## Saccharomyces cerevisiae TSC11 Target of rapamycin complex 2 subunit TSC11

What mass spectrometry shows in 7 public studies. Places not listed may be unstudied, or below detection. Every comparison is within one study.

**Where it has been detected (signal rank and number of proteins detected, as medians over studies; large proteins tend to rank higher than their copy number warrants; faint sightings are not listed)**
- cultured cells	no. 2400 of 3700 (3 studies, 1300 to 3100)

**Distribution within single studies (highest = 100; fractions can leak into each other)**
- fractions of cultured cells: carbonate-washed membranes 100, ER membranes, Rtn1 immunoisolation 100, crude membranes 49, whole 26

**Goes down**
- clarified lysate of Saccharomyces cerevisiae BY4742 cells from log-phase culture; desiccated and rehydrated soluble fraction vs total lysate: 2× (n=3)

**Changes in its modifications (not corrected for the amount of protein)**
- S11 phosphorylation (P40061): Saccharomyces cerevisiae BY4741 cells; starvation vs exponential growth: 2.2× lower (n=2)
- S141 phosphorylation (P40061): Saccharomyces cerevisiae BY4741 cells; starvation vs exponential growth: 2.6× lower (n=2)
- S166 phosphorylation (P40061): Saccharomyces cerevisiae wild-type cells grown in synthetic dextrose complete medium; nitrogen starvation vs exponential growth, wild type: 1.5× lower (n=6)
- S201 phosphorylation (P40061): Saccharomyces cerevisiae wild-type cells grown in synthetic dextrose complete medium; nitrogen starvation vs exponential growth, wild type: 1.5× higher (n=6)
- S262 phosphorylation (P40061): Saccharomyces cerevisiae BY4741 cells; starvation vs exponential growth: 3.2× higher (n=2)
- S265 phosphorylation (P40061): Saccharomyces cerevisiae BY4741 cells; starvation vs exponential growth: 5.4× lower (n=2)
- S32 phosphorylation (P40061): Saccharomyces cerevisiae wild-type cells grown in synthetic dextrose complete medium; nitrogen starvation vs exponential growth, wild type: 3.4× higher (n=6)
- S36 phosphorylation (P40061): Saccharomyces cerevisiae wild-type cells grown in synthetic dextrose complete medium; nitrogen starvation vs exponential growth, wild type: 2.1× lower (n=6)
- S41 phosphorylation (P40061): Saccharomyces cerevisiae wild-type cells grown in synthetic dextrose complete medium; nitrogen starvation vs exponential growth, wild type: 1.7× lower (n=6)
- S42 phosphorylation (P40061): Saccharomyces cerevisiae wild-type cells grown in synthetic dextrose complete medium; nitrogen starvation vs exponential growth, wild type: 2× lower (n=6)
- S50 phosphorylation (P40061): Saccharomyces cerevisiae cells grown in SD medium; 8 days of starvation vs exponential growth, both untreated: 3.5× lower (n=3)
- S50 phosphorylation (P40061): Saccharomyces cerevisiae cells grown in SD medium; heat shock vs exponential growth, both untreated: 3.1× lower (n=3)
- S50 phosphorylation (P40061): Saccharomyces cerevisiae BY4741 cells; starvation vs exponential growth: 7.6× lower (n=2)
- S84 phosphorylation (P40061): Saccharomyces cerevisiae cells grown in SD medium; 8 days of starvation vs exponential growth, both untreated: 2.4× lower (n=3)
- T158 phosphorylation (P40061): Saccharomyces cerevisiae wild-type cells grown in synthetic dextrose complete medium; nitrogen starvation vs exponential growth, wild type: 1.9× lower (n=6)
- T190 phosphorylation (P40061): Saccharomyces cerevisiae cells grown in synthetic dextrose complete medium; rapamycin for 1 h vs untreated, in npr1 deletion cells: 1.5× lower (n=3)
- T24 phosphorylation (P40061): Saccharomyces cerevisiae wild-type cells grown in synthetic dextrose complete medium; nitrogen starvation vs exponential growth, wild type: 1.9× lower (n=6)
- T28 phosphorylation (P40061): Saccharomyces cerevisiae wild-type cells grown in synthetic dextrose complete medium; nitrogen starvation vs exponential growth, wild type: 2.3× lower (n=6)